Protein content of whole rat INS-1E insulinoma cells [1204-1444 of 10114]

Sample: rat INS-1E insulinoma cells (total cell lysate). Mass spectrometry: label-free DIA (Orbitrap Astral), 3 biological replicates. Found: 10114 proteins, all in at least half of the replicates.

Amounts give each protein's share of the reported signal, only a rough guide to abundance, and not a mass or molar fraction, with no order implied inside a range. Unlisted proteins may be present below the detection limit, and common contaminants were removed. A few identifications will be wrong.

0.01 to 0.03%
• Aars1, Alanine--tRNA ligase, cytoplasmic
• Abat, 4-aminobutyrate aminotransferase, mitochondrial
• Abcf1, ATP-binding cassette sub-family F member 1
• Acad9, Complex I assembly factor ACAD9, mitochondrial
• Acadl, Long-chain specific acyl-CoA dehydrogenase, mitochondrial
• Acyp1, acylphosphatase
• Add1, Alpha-adducin
• Adsl, Adenylosuccinate lyase
• Agfg1, Arf-GAP domain and FG repeat-containing protein 1
• Aifm1, Apoptosis-inducing factor 1, mitochondrial
• Ak3, GTP:AMP phosphotransferase AK3, mitochondrial
• Arfgap2, ADP-ribosylation factor GTPase-activating protein 2
• Arl8a, ADP-ribosylation factor like GTPase 8A
• Armcx3, Armadillo repeat-containing X-linked protein 3
• Asah1, Acid ceramidase
• Atp2b1, Calcium-transporting ATPase
• Atp5f1d, ATP synthase F(1) complex subunit delta, mitochondrial
• Atxn2l, Ataxin 2-like
• Bag6, Large proline-rich protein BAG6
• Baiap2, BAR/IMD domain-containing adapter protein 2
• Birc6, Dual E2 ubiquitin-conjugating enzyme/E3 ubiquitin-protein ligase BIRC6
• Blvra, Biliverdin reductase A
• Cand2, Cullin-associated NEDD8-dissociated protein 2
• Ccdc47, PAT complex subunit CCDC47
• Cd200, OX-2 membrane glycoprotein
• Cd2ap, CD2-associated protein
• Cdc5l, Cell division cycle 5-like protein
• Cep290, Centrosomal protein 290
• Cers2, Ceramide synthase 2
• Cirbp, Cold-inducible RNA-binding protein
• Cisd2, CDGSH iron-sulfur domain-containing protein 2
• Clint1, Clathrin interactor 1
• Clptm1, CLPTM1 regulator of GABA type A receptor forward trafficking
• Cnpy3, Protein canopy homolog 3
• Cope, Coatomer subunit epsilon
• Copg2, Coatomer subunit gamma
• Cops5, COP9 signalosome complex subunit 5
• Cops6, COP9 signalosome complex subunit 6
• Coro7, Coronin-7
• Cpn1, Carboxypeptidase N catalytic chain
• Csde1, Cold shock domain-containing protein E1
• Csrp2, Cysteine and glycine-rich protein 2
• Ctnnb1, Catenin beta-1
• Ctsf, Cathepsin F
• Cul4b, Cullin-4B
• Cyrib, CYFIP related Rac1 interactor B
• Dclk1, Serine/threonine-protein kinase DCLK1
• Denr, Density-regulated protein
• Dlat, Dihydrolipoyllysine-residue acetyltransferase component of pyruvate dehydrogenase complex, mitochondrial
• Dnaja2, DnaJ homolog subfamily A member 2
• Dnajc6, Auxilin
• Dpm1, Dolichol-phosphate mannosyltransferase subunit 1
• Echs1, Enoyl-CoA hydratase, mitochondrial
• Eif1a, Eukaryotic translation initiation factor 4C
• Eif3k, Eukaryotic translation initiation factor 3 subunit K
• Eif4g2, Eukaryotic translation initiation factor 4 gamma 2
• Elapor1, Endosome-lysosome associated apoptosis and autophagy regulator 1
• Emc7, Endoplasmic reticulum membrane protein complex subunit 7
• Enpp3, Ectonucleotide pyrophosphatase/phosphodiesterase family member 3
• ENSRNOG00000069417, Importin subunit alpha
• Fam120a, Family with sequence similarity 120 member A
• Fam234a, Protein FAM234A
• Fam3c, Protein FAM3C
• Fam50a, Family with sequence similarity 50, member A
• Farsb, Phenylalanine--tRNA ligase beta subunit
• Fis1, Mitochondrial fission 1 protein
• Fkbp11, peptidylprolyl isomerase
• Fkbp3, peptidylprolyl isomerase
• Fkbp5, Peptidyl-prolyl cis-trans isomerase FKBP5
• Fuca1, Tissue alpha-L-fucosidase
• G6pdx, Glucose-6-phosphate 1-dehydrogenase
• Gatad2b, GATA zinc finger domain containing 2B
• Gatm, Glycine amidinotransferase
• Gemin5, Gem-associated protein 5
• Gfm1, Elongation factor G, mitochondrial
• Ggh, Gamma-glutamyl hydrolase
• Gmfb, Glia maturation factor beta
• Gnb1, Guanine nucleotide-binding protein G(I)/G(S)/G(T) subunit beta-1
• Gnpda1, Glucosamine-6-phosphate isomerase
• Gnpda2, Glucosamine-6-phosphate deaminase 2
• Golga2, Golgin A2
• Golga3, Golgin A3
• Grpel1, GrpE protein homolog 1, mitochondrial
• Gtf2i, General transcription factor II-I
• Gtpbp1, GTP-binding protein 1
• Hagh, Hydroxyacylglutathione hydrolase, mitochondrial
• Hdac3, Histone deacetylase 3
• Hnrnpdl, Heterogeneous nuclear ribonucleoprotein D-like
• Hnrnpll, Heterogeneous nuclear ribonucleoprotein L-like
• Hnrnpr, Heterogeneous nuclear ribonucleoprotein Q
• Impdh1, Inosine-5'-monophosphate dehydrogenase 1
• Ints1, Integrator complex subunit 1
• Ipo9, Importin 9
• Itgb1, Integrin beta
• Kars1, Lysine--tRNA ligase
• Kif2a, Kinesin-like protein
• Kif2c, Kinesin-like protein
• Klc1, Kinesin light chain 1
• Klhl42, Kelch-like protein 42
• Krt8, Keratin, type II cytoskeletal 8
• Larp1, La ribonucleoprotein 1, translational regulator
• Lasp1, LIM and SH3 domain protein 1
• Lmnb2, Lamin B2
• Lrba, Lipopolysaccharide-responsive and beige-like anchor protein
• Luc7l3, Luc7-like protein
• M6pr, Cation-dependent mannose-6-phosphate receptor
• Macf1, Microtubule-actin crosslinking factor 1
• Man2a1, Alpha-mannosidase 2
• Map2k2, Dual specificity mitogen-activated protein kinase kinase 2
• Map3k3, Mitogen activated protein kinase kinase kinase 3
• Mapk13, mitogen-activated protein kinase
• Mark2, Serine/threonine-protein kinase MARK2
• Mat1a, S-adenosylmethionine synthase
• Mbnl2, Muscleblind-like splicing regulator 2
• Mink1, non-specific serine/threonine protein kinase
• Mlec, Malectin
• Mmut, Methylmalonyl-CoA mutase, mitochondrial
• Mob1b, MOB kinase activator 1B
• Mpst, 3-mercaptopyruvate sulfurtransferase
• Msi2, Musashi RNA-binding protein 2
• Mterf3, Transcription termination factor 3, mitochondrial
• Mthfd1, C-1-tetrahydrofolate synthase, cytoplasmic
• Myl12b, Myosin regulatory light chain 12B
• Myl6, Myosin light polypeptide 6
• Mylk, Myosin light chain kinase, smooth muscle
• Nampt, Nicotinamide phosphoribosyltransferase
• Ncam1, Neural cell adhesion molecule 1
• Ncbp1, Nuclear cap-binding protein subunit 1
• Nceh1, Neutral cholesterol ester hydrolase 1
• Ndufa12, NADH dehydrogenase [ubiquinone] 1 alpha subcomplex subunit 12
• Ndufb11, NADH dehydrogenase [ubiquinone] 1 beta subcomplex subunit 11, mitochondrial
• Ndufb6, NADH dehydrogenase [ubiquinone] 1 beta subcomplex subunit 6
• Ndufb7, NADH dehydrogenase [ubiquinone] 1 beta subcomplex subunit 7
• Ndufb9, NADH dehydrogenase [ubiquinone] 1 beta subcomplex subunit 9
• Neu1, Sialidase-1
• Nfrkb, Nuclear factor related to kappa-B-binding protein
• Nlgn2, Neuroligin-2
• Nt5c3a, 5'-nucleotidase
• Nudcd1, NudC domain-containing protein 1
• Nudt11, Diphosphoinositol polyphosphate phosphohydrolase 3-alpha
• Numa1, Nuclear mitotic apparatus protein 1
• Nup93, Nuclear pore complex protein Nup93
• Pabpc1l2b, Poly(A) binding protein, cytoplasmic 1-like 2A
• Pabpc4, Polyadenylate-binding protein
• Pafah1b2, Platelet-activating factor acetylhydrolase IB subunit alpha2
• Parvb, Parvin, beta
• Pdcd5, Programmed cell death protein 5
• Pgd, 6-phosphogluconate dehydrogenase, decarboxylating
• Pgm2, Phosphoglucomutase 2
• Pgrmc2, Membrane-associated progesterone receptor component 2
• Phyhipl, Phytanoyl-CoA hydroxylase-interacting protein-like
• Picalm, Phosphatidylinositol binding clathrin assembly protein
• Pik3ca, Phosphatidylinositol 4,5-bisphosphate 3-kinase catalytic subunit alpha isoform
• Pir, Pirin
• Pmm2, Phosphomannomutase
• Pola1, DNA polymerase
• Poldip3, DNA polymerase delta interacting protein 3
• Ppp1r7, Protein phosphatase 1 regulatory subunit 7
• Ppp2r2a, Serine/threonine-protein phosphatase 2A 55 kDa regulatory subunit B alpha isoform
• Ppp2r5d, Serine/threonine-protein phosphatase 2A 56 kDa regulatory subunit
• Ppp3ca, Protein phosphatase 3 catalytic subunit alpha
• Ppp4c, Serine/threonine-protein phosphatase
• Ppp6c, Serine/threonine-protein phosphatase 6 catalytic subunit
• Prkaca, cAMP-dependent protein kinase catalytic subunit alpha
• Prkra, Interferon-inducible double-stranded RNA-dependent protein kinase activator A
• Prps1, Ribose-phosphate pyrophosphokinase 1
• Psme2, Proteasome activator complex subunit 2
• Psmg3, Proteasome assembly chaperone 3
• Ptpn11, Tyrosine-protein phosphatase non-receptor type 11
• Qars1, Glutamine--tRNA ligase
• Rab21, Ras-related protein Rab-21
• Rab3b, Ras-related protein Rab-3B
• Ralgapa2, Ral GTPase-activating protein subunit alpha-2
• Ranbp3, Ran-binding protein 3
• Rap1gap2, RAP1 GTPase activating protein 2
• Rbck1, RanBP-type and C3HC4-type zinc finger-containing protein 1
• Rcc1, Regulator of chromosome condensation 1
• Rcc2, Protein RCC2
• Rdx, Radixin
• Rem2, GTP-binding protein REM 2
• Rheb, GTP-binding protein Rheb
• Ring1, E3 ubiquitin-protein ligase RING1
• Rprd1b, Regulation of nuclear pre-mRNA domain-containing protein
• RT1-CE16, RT1 class I, locus CE16
• Ruvbl2, RuvB-like helicase
• Scaf8, SR-related CTD-associated factor 8
• Scp2, Sterol carrier protein 2
• Scrib, Scribble planar cell polarity protein
• Sdhb, Succinate dehydrogenase [ubiquinone] iron-sulfur subunit, mitochondrial
• Sec23ip, SEC23-interacting protein
• Sec62, Translocation protein SEC62
• Septin2, Septin-2
• Septin7, Septin-7
• Sf3a2, Splicing factor 3A subunit 2
• Sf3a3, Splicing factor 3a, subunit 3
• Sf3b2, Splicing factor 3b, subunit 2
• Sf3b6, Splicing factor 3B subunit 6
• Skic8, Superkiller complex protein 8
• Slc7a2, Cationic amino acid transporter 2
• Slk, non-specific serine/threonine protein kinase
• Smarca4, SWI/SNF related, matrix associated, actin dependent regulator of chromatin, subfamily a, member 4
• Smc1a, Structural maintenance of chromosomes protein
• Snrpa1, Small nuclear ribonucleoprotein polypeptide A'
• Snx5, Sorting nexin-5
• Sorcs2, Sortilin-related VPS10 domain containing receptor 2
• Sord, Sorbitol dehydrogenase
• Sorl1, Sortilin-related receptor
• Sphkap, SPHK1 interactor, AKAP domain containing
• Spock1, Testican-1
• Spock2, SPARC/osteonectin, cwcv and kazal like domains proteoglycan 2
• Srp14, Signal recognition particle 14 kDa protein
• Srpk1, SRSF protein kinase 1
• Srpra, Signal recognition particle receptor subunit alpha
• Ssrp1, FACT complex subunit SSRP1
• Stmn2, Stathmin-2
• Sugt1, Protein SGT1 homolog
• Suox, Sulfite oxidase, mitochondrial
• Syt5, Synaptotagmin-5
• Tbc1d8b, TBC1 domain family member 8B
• Thop1, Thimet oligopeptidase
• Tmed4, Transmembrane p24 trafficking protein 4
• Tnpo3, Transportin 3
• Tns2, Eukaryotic translation initiation factor 4B
• Tpd52, Tumor protein D52
• Tpm2, Tropomyosin beta chain
• Tpr, Nucleoprotein TPR
• Trim25, E3 ubiquitin/ISG15 ligase TRIM25
• Tspan7, Tetraspanin
• Ubqln2, Ubiquilin 2
• Ufc1, Ubiquitin-fold modifier-conjugating enzyme 1
• Uqcr10, Complex III subunit 9
• Uqcrfs1, Cytochrome b-c1 complex subunit Rieske, mitochondrial
• Usp9x, ubiquitinyl hydrolase 1
• Vapa, Vesicle-associated membrane protein-associated protein A
• Vcl, Vinculin
• Vps29, Vacuolar protein sorting-associated protein 29
• Vrk1, non-specific serine/threonine protein kinase
• Wdr37, WD repeat-containing protein 37
• Ykt6, Synaptobrevin homolog YKT6
• Zgpat, Zinc finger CCCH-type with G patch domain-containing protein
• Zw10, Centromere/kinetochore protein zw10 homolog